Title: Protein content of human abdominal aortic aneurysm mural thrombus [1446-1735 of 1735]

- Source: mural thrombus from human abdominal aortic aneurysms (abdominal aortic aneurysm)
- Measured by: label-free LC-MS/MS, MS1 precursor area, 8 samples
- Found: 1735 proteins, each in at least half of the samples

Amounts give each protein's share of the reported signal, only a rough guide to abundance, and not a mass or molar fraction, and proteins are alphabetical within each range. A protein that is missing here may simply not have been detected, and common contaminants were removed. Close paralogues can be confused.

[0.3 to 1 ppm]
gene	description
ABI3BP	Target of Nesh-SH3
ACAT1	Acetyl-CoA acetyltransferase, mitochondrial
ACOT9	Acyl-coenzyme A thioesterase 9, mitochondrial
AIFM1	Apoptosis-inducing factor 1, mitochondrial
ALCAM	CD166 antigen
ALOX5	Polyunsaturated fatty acid 5-lipoxygenase
AMPD3	AMP deaminase 3
AP2A1	AP-2 complex subunit alpha-1
ATP5MG	ATP synthase F(0) complex subunit g, mitochondrial
BZW1	eIF5-mimic protein 2
C11orf54	Ester hydrolase C11orf54
CAB39L	Calcium-binding protein 39-like
CASP1	Caspase-1
CD82	CD82 antigen
CD99	CD99 antigen
CFL2	Cofilin-2
CHCHD3	Coiled-coil-helix-coiled-coil-helix domain-containing protein 3, mitochondrial
CHI3L1	Chitinase-3-like protein 1
CHMP4B	Charged multivesicular body protein 4b
CLEC4M	C-type lectin domain family 4 member M
CNRIP1	CB1 cannabinoid receptor-interacting protein 1
COASY	Bifunctional coenzyme A synthase
COL8A1	Collagen alpha-1(VIII) chain
COMMD2	COMM domain-containing protein 2
COPE	Coatomer subunit epsilon
CORO7	Coronin-7
CSPG4	Chondroitin sulfate proteoglycan 4
CTSF	Cathepsin F
DCTN3	Dynactin subunit 3
DECR1	2,4-dienoyl-CoA reductase [(3E)-enoyl-CoA-producing], mitochondrial
DNAJB2	DnaJ homolog subfamily B member 2
DOCK2	Dedicator of cytokinesis protein 2
DOK2	Docking protein 2
DYNC1I2	Cytoplasmic dynein 1 intermediate chain 2
DYNC1LI2	Cytoplasmic dynein 1 light intermediate chain 2
ECHS1	Enoyl-CoA hydratase, mitochondrial
ECM2	Extracellular matrix protein 2
EIF1AY	Eukaryotic translation initiation factor 1A, Y-chromosomal
EIF3A	Eukaryotic translation initiation factor 3 subunit A
EIF3CL	Eukaryotic translation initiation factor 3 subunit C-like protein
EIF3L	Eukaryotic translation initiation factor 3 subunit L
EIF4G2	Eukaryotic translation initiation factor 4 gamma 2
ENOPH1	Enolase-phosphatase E1
EPHX1	Epoxide hydrolase 1
FBN1	Fibrillin-1
FKBP10	Peptidyl-prolyl cis-trans isomerase FKBP10
FRZB	Secreted frizzled-related protein 3
GLG1	Golgi apparatus protein 1
GMDS	GDP-mannose 4,6 dehydratase
GMPPB	Mannose-1-phosphate guanylyltransferase catalytic subunit beta
GNB4	Guanine nucleotide-binding protein subunit beta-4
HSPA12A	Heat shock 70 kDa protein 12A
ICAM1	Intercellular adhesion molecule 1
IFITM3	Interferon-induced transmembrane protein 3
IPO9	Importin-9
IRGQ	Immunity-related GTPase family Q protein
ITSN1	Intersectin-1
KRT19	Keratin, type I cytoskeletal 19
LAMA4	Laminin subunit alpha-4
LAMB1	Laminin subunit beta-1
LAMTOR5	Ragulator complex protein LAMTOR5
LBH	Protein LBH
LNPK	Endoplasmic reticulum junction formation protein lunapark
LRRC25	Leucine-rich repeat-containing protein 25
LTBP2	Latent-transforming growth factor beta-binding protein 2
LUC7L3	Cisplatin resistance-associated overexpressed protein, isoform CRA_b
MCU	Calcium uniporter protein, mitochondrial
MMRN2	Multimerin-2
MPZ	Myelin protein P0
MYG1	MYG1 exonuclease
MYO1G	Unconventional myosin-Ig
NAPG	Gamma-soluble NSF attachment protein
NAXD	ATP-dependent (S)-NAD(P)H-hydrate dehydratase
NCF1B	Putative neutrophil cytosol factor 1B
NCS1	Neuronal calcium sensor 1
NDUFA5	NADH dehydrogenase [ubiquinone] 1 alpha subcomplex subunit 5
NDUFAB1	Acyl carrier protein, mitochondrial
NDUFV1	NADH dehydrogenase [ubiquinone] flavoprotein 1, mitochondrial
NDUFV2	NADH dehydrogenase [ubiquinone] flavoprotein 2, mitochondrial
NQO1	NAD(P)H dehydrogenase [quinone] 1
NUCKS1	Nuclear ubiquitous casein and cyclin-dependent kinase substrate 1
NUMA1	Nuclear mitotic apparatus protein 1
PABPC1	Polyadenylate-binding protein 1
PADI4	Protein-arginine deiminase type-4
PAXX	Protein PAXX
PDHA1	Pyruvate dehydrogenase E1 component subunit alpha, somatic form, mitochondrial
PDLIM4	PDZ and LIM domain protein 4
PDS5A	Sister chromatid cohesion protein PDS5 homolog A
PEA15	Astrocytic phosphoprotein PEA-15
PFDN2	Prefoldin subunit 2
PLIN1	Perilipin-1
PLSCR4	Phospholipid scramblase 4
PNPO	Pyridoxine-5'-phosphate oxidase
PPIL1	Peptidyl-prolyl cis-trans isomerase-like 1
PPM1G	Protein phosphatase 1G
PPP1R12A	Protein phosphatase 1 regulatory subunit 12A
PPP3CA	Protein phosphatase 3 catalytic subunit alpha
PPP3R1	Calcineurin subunit B type 1
PPT1	Palmitoyl-protein thioesterase 1
PRKAR2B	cAMP-dependent protein kinase type II-beta regulatory subunit
PRKCB	Protein kinase C beta type
PRPF19	Pre-mRNA-processing factor 19
PSIP1	PC4 and SFRS1-interacting protein
PSMD14	26S proteasome non-ATPase regulatory subunit 14
PTPN23	Tyrosine-protein phosphatase non-receptor type 23
PYGM	Glycogen phosphorylase, muscle form
RAB21	Ras-related protein Rab-21
RAB5A	Ras-related protein Rab-5A
RAI14	Ankycorbin
RALY	RNA-binding protein Raly
RIC8A	Chaperone Ric-8A
RILPL1	RILP-like protein 1
RO60	RNA-binding protein RO60
RPIA	Ribose-5-phosphate isomerase
RPL13	Large ribosomal subunit protein eL13
RPL14	Large ribosomal subunit protein eL14
RPL15	Large ribosomal subunit protein eL15
RPL18A	Large ribosomal subunit protein eL20
RPL22	Large ribosomal subunit protein eL22
RPL23	Large ribosomal subunit protein uL14
RPL23A	60S ribosomal protein L23a
RPL31	Large ribosomal subunit protein eL31
RPS6	Small ribosomal subunit protein eS6
SAA2	Serum amyloid A-2 protein
SAE1	SUMO-activating enzyme subunit 1
SBDS	Ribosome maturation protein SBDS
SDHB	Succinate dehydrogenase [ubiquinone] iron-sulfur subunit, mitochondrial
SGCB	Beta-sarcoglycan
SHMT2	Serine hydroxymethyltransferase, mitochondrial
SLC25A1	Tricarboxylate transport protein, mitochondrial
SMOC2	SPARC-related modular calcium-binding protein 2
SNRPC	U1 small nuclear ribonucleoprotein C
SNX12	Sorting nexin-12
SNX18	Sorting nexin-18
SORBS3	Vinexin
SRPRB	Signal recognition particle receptor subunit beta
SRSF3	Serine/arginine-rich splicing factor 3
SRSF7	Serine/arginine-rich splicing factor 7
SSH3	Protein phosphatase Slingshot homolog 3
SSR1	Translocon-associated protein subunit alpha
STAM	Signal transducing adapter molecule 1
STEAP4	Metalloreductase STEAP4
STRAP	Serine-threonine kinase receptor-associated protein
STXBP3	Syntaxin-binding protein 3
SYNE1	Nesprin-1
SYPL1	Synaptophysin-like protein 1
TARS1	Threonine--tRNA ligase 1, cytoplasmic
THOP1	Thimet oligopeptidase
THUMPD1	THUMP domain-containing protein 1
TNS3	Tensin-3
TOLLIP	Toll-interacting protein
TOM1	Target of Myb1 membrane trafficking protein
TRIP10	Cdc42-interacting protein 4
UBE2I	SUMO-conjugating enzyme UBC9
UCHL1	Ubiquitin carboxyl-terminal hydrolase isozyme L1
USO1	General vesicular transport factor p115
USP9X	Ubiquitin carboxyl-terminal hydrolase 9X
VARS1	Valine--tRNA ligase
VTA1	Vacuolar protein sorting-associated protein VTA1 homolog
VWA5A	von Willebrand factor A domain-containing protein 5A

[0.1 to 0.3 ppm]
gene	name
AAMDC	Mth938 domain-containing protein
ABR	Active breakpoint cluster region-related protein
ACAA1	3-ketoacyl-CoA thiolase, peroxisomal
ADI1	Acireductone dioxygenase
AFG3L2	Mitochondrial inner membrane m-AAA protease component AFG3L2
AGFG1	Arf-GAP domain and FG repeat-containing protein 1
AK4	Adenylate kinase 4, mitochondrial
ANKFY1	Rabankyrin-5
ANP32E	Acidic leucine-rich nuclear phosphoprotein 32 family member E
AP2S1	AP-2 complex subunit sigma
API5	Apoptosis inhibitor 5
ARFGAP3	ADP-ribosylation factor GTPase-activating protein 3
ARHGAP17	Rho GTPase-activating protein 17
ARPC5L	Actin-related protein 2/3 complex subunit 5-like protein
ATP6V1C1	V-type proton ATPase subunit C 1
B4GALT1	Beta-1,4-galactosyltransferase 1
BANF1	Barrier-to-autointegration factor
BAX	Apoptosis regulator BAX
C12orf57	Protein C10
CAMK2D	Calcium/calmodulin-dependent protein kinase type II subunit delta
CARTPT	Cocaine- and amphetamine-regulated transcript protein
CDIPT	CDP-diacylglycerol--inositol 3-phosphatidyltransferase
CHMP2B	Charged multivesicular body protein 2b
CIRBP	Cold inducible RNA binding protein, isoform CRA_c
CLIC2	Chloride intracellular channel protein 2
CNP	2',3'-cyclic-nucleotide 3'-phosphodiesterase
COL1A2	Collagen alpha-2(I) chain
COMMD3	COMM domain-containing protein 3
COPZ1	Coatomer subunit zeta-1
CRELD1	Protein disulfide isomerase CRELD1
CRK	Adapter molecule crk
CTNNB1	Catenin beta-1
DCTN6	Dynactin subunit 6
DDAH2	Putative hydrolase DDAH2
DIABLO	Diablo IAP-binding mitochondrial protein
DNAJC13	DnaJ homolog subfamily C member 13
DTNA	Dystrobrevin
DYNLRB1	Dynein light chain roadblock-type 1
ECHDC1	Ethylmalonyl-CoA decarboxylase
EHBP1L1	EH domain-binding protein 1-like protein 1
EIF3B	Eukaryotic translation initiation factor 3 subunit B
EIF3E	Eukaryotic translation initiation factor 3 subunit E
EIF4B	Eukaryotic translation initiation factor 4B
EIF4E	Eukaryotic translation initiation factor 4E
EIF4G1	Eukaryotic translation initiation factor 4 gamma 1
EIF6	Eukaryotic translation initiation factor 6
EMD	Emerin
ERAP1	Endoplasmic reticulum aminopeptidase 1
ERGIC1	Endoplasmic reticulum-Golgi intermediate compartment protein 1
ERH	Enhancer of rudimentary homolog
FARSB	Phenylalanine--tRNA ligase beta subunit
FCGBP	IgGFc-binding protein
FHOD1	FH1/FH2 domain-containing protein 1
FMNL1	Formin-like protein 1
FUS	RNA-binding protein FUS
G3BP1	Ras GTPase-activating protein-binding protein 1
GALNT2	Polypeptide N-acetylgalactosaminyltransferase 2
GLB1	Beta-galactosidase
HARS1	Histidine--tRNA ligase, cytoplasmic
HCLS1	Hematopoietic lineage cell-specific protein
HGS	Hepatocyte growth factor-regulated tyrosine kinase substrate
HIBCH	3-hydroxyisobutyryl-CoA hydrolase, mitochondrial
HNRNPF	Heterogeneous nuclear ribonucleoprotein F
HSD17B12	Very-long-chain 3-oxoacyl-CoA reductase
IMPDH2	Inosine-5'-monophosphate dehydrogenase 2
KANK2	KN motif and ankyrin repeat domain-containing protein 2
LIMCH1	LIM and calponin homology domains-containing protein 1
LONP1	Lon protease homolog, mitochondrial
LPCAT2	Lysophosphatidylcholine acyltransferase 2
MBP	Myelin basic protein
MTDH	Protein LYRIC
NCLN	BOS complex subunit NCLN
NDUFS3	NADH dehydrogenase [ubiquinone] iron-sulfur protein 3, mitochondrial
NDUFS8	NADH dehydrogenase [ubiquinone] iron-sulfur protein 8, mitochondrial
NHLRC2	NHL repeat-containing protein 2
NOMO3	Nodal modulator 3
NONO	Non-POU domain-containing octamer-binding protein
NUP210	Nuclear pore membrane glycoprotein 210
PACSIN3	Protein kinase C and casein kinase substrate in neurons protein 3
PBDC1	Protein PBDC1
PDIA5	Protein disulfide-isomerase A5
PFAS	Phosphoribosylformylglycinamidine synthase
PFDN5	Prefoldin subunit 5
PGRMC2	Membrane-associated progesterone receptor component 2
POR	NADPH--cytochrome P450 reductase
PPM1A	Protein phosphatase 1A
PPP1R2	Protein phosphatase inhibitor 2
PPP1R9B	Neurabin-2
PRCP	Lysosomal Pro-X carboxypeptidase
PRXL2A	Peroxiredoxin-like 2A
PTPRG	Receptor-type tyrosine-protein phosphatase gamma
PXDN	Peroxidasin homolog
RAB13	Ras-related protein Rab-13
RAB8B	Ras-related protein Rab-8B
RALA	Ras-related protein Ral-A
RARS1	Arginine--tRNA ligase, cytoplasmic
RBM3	RNA-binding protein 3
RECQL	ATP-dependent DNA helicase Q1
RPL18	60S ribosomal protein L18
RPL28	60S ribosomal protein L28
RPL38	Large ribosomal subunit protein eL38
RPL8	Large ribosomal subunit protein uL2
RPS12	Small ribosomal subunit protein eS12
RPS16	Small ribosomal subunit protein uS9
RPS24	Small ribosomal subunit protein eS24
RPS27L	40S ribosomal protein S27
RPS9	Small ribosomal subunit protein uS4
RTRAF	RNA transcription, translation and transport factor protein
SEC24C	Protein transport protein Sec24C
SEPTIN8	Septin-8
SERBP1	SERPINE1 mRNA-binding protein 1
SFPQ	Splicing factor, proline- and glutamine-rich
SFXN1	Sideroflexin-1
SH3KBP1	SH3 domain-containing kinase-binding protein 1
SNTB2	Beta-2-syntrophin
SNX1	Sorting nexin-1
SORD	Sorbitol dehydrogenase
SPR	Sepiapterin reductase
SRSF1	Serine/arginine-rich-splicing factor 1
SRSF6	Serine/arginine-rich splicing factor 6
STK10	Serine/threonine-protein kinase 10
STK38L	Serine/threonine-protein kinase 38-like
STOML2	Stomatin-like protein 2, mitochondrial
STRN3	Striatin-3
STUB1	E3 ubiquitin-protein ligase CHIP
TARDBP	TAR DNA-binding protein 43
TFAM	Transcription factor A, mitochondrial
TPD52	Tumor protein D52
UBA3	NEDD8-activating enzyme E1 catalytic subunit

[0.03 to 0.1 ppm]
symbol	protein_name
SH3BP1	SH3 domain-binding protein 1